Title: Pold3 DNA polymerase delta subunit 3, Cricetulus griseus

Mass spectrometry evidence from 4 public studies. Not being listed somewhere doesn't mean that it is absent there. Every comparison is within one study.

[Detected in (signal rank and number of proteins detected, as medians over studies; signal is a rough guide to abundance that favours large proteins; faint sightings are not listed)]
* CHO-K1 cells — no. 1900 of 4400 (3 studies, 1700 to 3100)
* CHO-K1GS cells — no. 3200 of 4700 (1 study)

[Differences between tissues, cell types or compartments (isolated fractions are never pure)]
* small extracellular vesicles vs soluble host cell protein, late death phase [Cricetulus griseus CHO-K1 cells]: quantified only in HCP late death (n=2)